**Homo sapiens CLYBL, Citramalyl-CoA lyase, mitochondrial (entries 1 to 179 of 358)**

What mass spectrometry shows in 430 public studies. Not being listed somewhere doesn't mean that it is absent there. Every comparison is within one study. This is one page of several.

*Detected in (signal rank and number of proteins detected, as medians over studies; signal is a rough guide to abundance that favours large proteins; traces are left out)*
kidney tubules  rank 470 of 5000 (1 study)
kidney tubulointerstitium  rank 560 of 6800 (1 study)
primary hepatocytes  rank 480 of 4900 (3 studies, 470 to 610)
occipital artery  rank 570 of 4200 (1 study)
kidney cortex  rank 640 of 4600 (2 studies, 470 to 800)
liver  rank 660 of 4700 (21 studies, middle half 520 to 900)
hepatocytes  rank 590 of 3500 (7 studies, 350 to 800)
temporal artery  rank 650 of 4200 (1 study)
patient-derived tumoroids  rank 820 of 6600 (1 study)
HepaRG cells  rank 540 of 2200 (3 studies, 510 to 920)
testis  rank 880 of 5700 (1 study)
kidney  rank 640 of 3000 (9 studies, middle half 530 to 780)
hepatocyte spheroids  rank 770 of 3200 (3 studies, 740 to 1100)
jejunal enterocytes  rank 1100 of 6200 (1 study)
NCI-H929 cells  rank 1300 of 8500 (1 study)
SW1463 cells  rank 1300 of 8600 (1 study)
2-cell embryo  rank 1100 of 6100 (1 study)
liver spheroids  rank 900 of 3600 (2 studies, 860 to 940)
germinal vesicle oocytes  rank 1200 of 6000 (1 study)
AMO-1 cells  rank 1100 of 5300 (1 study)
endometrium  rank 990 of 4000 (1 study)
small intestine epithelium  rank 500 of 890 (1 study)
retinal pigment epithelium  rank 1500 of 7100 (1 study)
right atrium  rank 1300 of 5200 (2 studies)
heart left ventricle  rank 1400 of 5500 (3 studies, 1100 to 1500)
right ventricle myocardium  rank 950 of 2600 (1 study)
RC-K8 cells  rank 1700 of 7800 (1 study)
metastatic pancreatic ductal adenocarcinoma tumor  rank 1700 of 7000 (1 study)
blastocyst  rank 1500 of 5800 (1 study)
OE19 cells  rank 1100 of 3200 (1 study)
left ventricle myocardium  rank 1000 of 2700 (2 studies, 860 to 1200)
iPSC-derived cortical neurons  rank 1600 of 5500 (2 studies, 460 to 2700)
tubulointerstitium  rank 780 of 1300 (1 study)
thyroid  rank 1000 of 2200 (1 study)
iPSC-derived cardiomyocytes  rank 1700 of 6000 (3 studies, 1300 to 3400)
skeletal muscle  rank 1400 of 4200 (5 studies, 1300 to 3200)
CD4+CCR6+ T cells  rank 1600 of 5000 (1 study)
left atrium  rank 1700 of 5300 (1 study)
NALM-6 cells  rank 2100 of 8100 (1 study)
memory T cells  rank 1700 of 5500 (1 study)
iPSC-derived retinal pigment epithelium  rank 2100 of 7600 (1 study)
skin tumor  rank 1900 of 6500 (1 study)
KM12C cells  rank 2000 of 6800 (1 study)
left ventricle  rank 1700 of 5000 (5 studies, 1200 to 3800)
imBMEP-A cells  rank 1400 of 3500 (1 study)
jejunal mucosa  rank 2000 of 6400 (1 study)
liver microtissues  rank 900 of 1300 (1 study)
colon goblet cells  rank 2000 of 6800 (1 study)
liver metastasis  rank 2100 of 7000 (1 study)
myocardium  rank 1900 of 6000 (1 study)
medulla oblongata  rank 1400 of 2900 (1 study)
interventricular septum  rank 1900 of 5400 (1 study)
right atrial appendage  rank 1600 of 3900 (1 study)
oocytes  rank 1200 of 1900 (1 study)
pancreatic islets  rank 1900 of 4700 (1 study)
LNCaP AI cells  rank 2200 of 6700 (1 study)
colorectal tumor  rank 2200 of 6100 (3 studies, 2000 to 2300)
GP2d cells  rank 2300 of 6700 (1 study)
sperm  rank 2300 of 6800 (2 studies, 2100 to 2500)
mobilized peripheral blood CD34+ cells  rank 2500 of 8300 (1 study)
pancreatic neuroendocrine neoplasm  rank 2400 of 7000 (1 study)
VL-17A cells  rank 2200 of 6100 (1 study)
conventional CD4+ T cells  rank 1600 of 3000 (1 study)
naive T cells  rank 2100 of 5400 (1 study)
brain  rank 2000 of 4700 (3 studies, 1900 to 2700)
adipocytes  rank 1700 of 3700 (2 studies, 1100 to 2400)
intestinal organoid monolayers (Homo sapiens with microbial community)  rank 2400 of 6300 (1 study)
colorectal cancer organoids  rank 2400 of 6300 (2 studies, 2300 to 2400)
leukemic stem/progenitor cells  rank 2700 of 7800 (1 study)
frontal cortex  rank 2200 of 5100 (2 studies, 2100 to 2300)
regulatory T cells  rank 1700 of 3100 (1 study)
mammary xenograft tumor (Homo sapiens with Mus musculus)  rank 2800 of 8100 (1 study)
AML blasts  rank 2300 of 5800 (2 studies, 1500 to 3200)
colorectal adenoma  rank 2200 of 5200 (2 studies, 2000 to 2500)
K029A cells  rank 2600 of 6600 (1 study)
intestinal epithelial cell monolayers  rank 2300 of 5500 (1 study)
thoracic aorta  rank 2600 of 6800 (1 study)
synovial membrane  rank 2600 of 7000 (1 study)
prefrontal cortex  rank 3000 of 8500 (1 study)
proximal tubular epithelial cells  rank 2600 of 6400 (1 study)
CD3+ T cells  rank 1800 of 3100 (1 study)
pancreas  rank 2600 of 6200 (3 studies, 2200 to 2600)
C3A cells  rank 1900 of 3400 (1 study)
soleus muscle  rank 2000 of 3600 (1 study)
peripheral blood leukocytes  rank 2100 of 4100 (1 study)
A-498 cells  rank 2900 of 7400 (1 study)
colon mucosa  rank 2100 of 3700 (4 studies, 1300 to 2400)
NCI-H660 cells  rank 3300 of 9500 (1 study)
brainstem  rank 2200 of 4000 (1 study)
heart  rank 1800 of 2800 (5 studies, 610 to 2700)
U937 cells  rank 2500 of 5400 (6 studies, 1700 to 4100)
UPMM2 cells  rank 1900 of 3000 (1 study)
tumor  rank 2700 of 6200 (1 study)
esophagus  rank 2400 of 4700 (2 studies, 1800 to 2900)
cardiac microtissues  rank 1800 of 2800 (1 study)
HepAD38 cells  rank 2300 of 4400 (1 study)
MM.1S cells  rank 2600 of 5600 (8 studies, middle half 2400 to 3300)
vertebra  rank 2600 of 5700 (1 study)
bile duct  rank 2400 of 4600 (1 study)
THP-1 macrophages (Homo sapiens with Vaccinia virus)  rank 3000 of 7200 (1 study)
AML cells  rank 2700 of 5800 (4 studies, 1900 to 3100)
ovarian clear cell carcinoma cells  rank 2800 of 6100 (1 study)
Flp-In T-REx 293 cells  rank 3300 of 8300 (1 study)
LNCaP cells  rank 2800 of 6100 (4 studies, 1400 to 3600)
skin  rank 2600 of 5300 (2 studies, 2300 to 2900)
CD34+ hematopoietic stem/progenitor cells  rank 3000 of 7000 (1 study)
iPSC-derived macrophages  rank 2900 of 6400 (2 studies, 1900 to 3800)
iPSC-derived cardiac cells  rank 3000 of 6800 (1 study)
enteroids  rank 2900 of 6300 (1 study)
bone marrow plasma cells  rank 2600 of 4900 (2 studies, 2400 to 2800)
HCT116 cells  rank 2900 of 6300 (19 studies, middle half 2100 to 3700)
skin mast cells  rank 2000 of 2900 (1 study)
OPM-2 cells  rank 3300 of 8100 (1 study)
prostate cancer organoids  rank 3100 of 7100 (1 study)
pheochromocytoma cells  rank 2200 of 3600 (1 study)
skin-derived mast cells  rank 2400 of 4100 (1 study)
cerebral cortex  rank 2900 of 6200 (2 studies)
HepG2 cells  rank 3100 of 6700 (17 studies, middle half 2100 to 3300)
SW620 cells  rank 3200 of 7300 (2 studies, 2100 to 4300)
transplanted colon organoids  rank 2600 of 4700 (1 study)
peripheral blood AML blasts  rank 2800 of 5500 (1 study)
adipose tissue mast cells  rank 2100 of 3000 (1 study)
chronic lymphocytic leukemia cells  rank 2400 of 4000 (2 studies, 2100 to 2700)
U1 cells (Homo sapiens with Human immunodeficiency virus 1)  rank 3000 of 6400 (1 study)
prostate tumor orthograft (Homo sapiens with Mus musculus)  rank 2100 of 3100 (1 study)
iPSC-derived astrocytes  rank 3000 of 6000 (2 studies)
prostate cancer cells  rank 3800 of 9600 (1 study)
adrenal gland  rank 3100 of 6300 (3 studies, 1100 to 4300)
THP-1 cells  rank 2800 of 5200 (4 studies, 2600 to 4000)
subcutaneous adipose tissue  rank 2700 of 4800 (2 studies, 1800 to 3600)
MCF10A cells  rank 3400 of 7200 (3 studies, 3300 to 6200)
cerebellum  rank 2300 of 3300 (3 studies, 1500 to 2600)
colon  rank 2600 of 4400 (4 studies, 2200 to 3000)
mammary epithelial and breast cancer cell lines  rank 2600 of 4300 (1 study)
skull  rank 2900 of 5100 (1 study)
hippocampus  rank 2600 of 4100 (1 study)
substantia nigra  rank 2900 of 5000 (2 studies, 2300 to 3500)
JJN-3 cells  rank 3800 of 8400 (1 study)
cardiac organoids  rank 2900 of 5000 (2 studies, 2100 to 3700)
HEK293T cells (Homo sapiens with Severe acute respiratory syndrome coronavirus 2)  rank 3000 of 5200 (1 study)
22Rv1 cells  rank 3500 of 7000 (2 studies, 3200 to 3800)
keratinocytes  rank 2500 of 3800 (1 study)
iPSC-derived cardioids  rank 2800 of 4600 (1 study)
cultured breast cell line  rank 3500 of 6900 (1 study)
exocrine pancreas parenchyma  rank 3200 of 5900 (1 study)
midbrain organoids  rank 3300 of 6300 (1 study)
breast tumor  rank 3000 of 4900 (3 studies, 2600 to 3000)
anterior lens capsule  rank 3100 of 5500 (1 study)
embryoid bodies  rank 4200 of 9500 (1 study)
CD4+ T cells  rank 3800 of 7700 (2 studies, 2900 to 4600)
rectal cancer  rank 2700 of 4000 (1 study)
pancreatic tumor  rank 3900 of 8200 (2 studies, 3600 to 4100)
KM12 cells  rank 3200 of 5500 (2 studies, 1900 to 4500)
induced hepatocytes  rank 3300 of 5900 (1 study)
peripheral blood mononuclear cells  rank 3400 of 6100 (4 studies, 2700 to 4600)
iPSC-derived microglia  rank 3600 of 6700 (2 studies, 3500 to 3600)
pancreatic cancer cells  rank 3300 of 5900 (2 studies, 2200 to 4500)
Hep3B2.1-7 cells  rank 3500 of 6600 (1 study)
microglia  rank 3700 of 7200 (1 study)
A549-hACE2 cells  rank 3600 of 6700 (1 study)
iPSC-derived neuronal cells  rank 3900 of 7600 (1 study)
exocrine pancreas  rank 3400 of 5800 (2 studies, 2600 to 4200)
THP-1 macrophages  rank 3300 of 5600 (3 studies, 3100 to 3700)
VCaP cells  rank 3500 of 6300 (2 studies, 3400 to 3700)
nasal epithelium ALI culture (Homo sapiens with Severe acute respiratory syndrome coronavirus 2)  rank 3000 of 4300 (1 study)
nasal epithelium ALI culture  rank 3000 of 4300 (1 study)
peripheral blood leukemia cells  rank 3400 of 5600 (3 studies, 2800 to 3700)
melanoma  rank 3600 of 6100 (2 studies, 3400 to 3800)
KMS-34 cells  rank 3100 of 4700 (1 study)
Capan-2 cells  rank 3200 of 4900 (1 study)
A549-hACE2 cells (Homo sapiens with Severe acute respiratory syndrome coronavirus 2)  rank 3800 of 6700 (1 study)
CD4+ CAR-T cells  rank 3300 of 5100 (1 study)
MDA-MB-468 cells  rank 4400 of 8800 (2 studies, 3900 to 4900)
WM239A cells  rank 4000 of 7200 (1 study)
valve interstitial cells  rank 4100 of 7600 (1 study)
lung adenocarcinoma cells  rank 4000 of 7100 (2 studies, 3000 to 5000)
colon organoids  rank 4100 of 7500 (1 study)
colon cancer cells  rank 3700 of 6100 (1 study)
HEK293 Flp-In cells  rank 4400 of 8400 (1 study)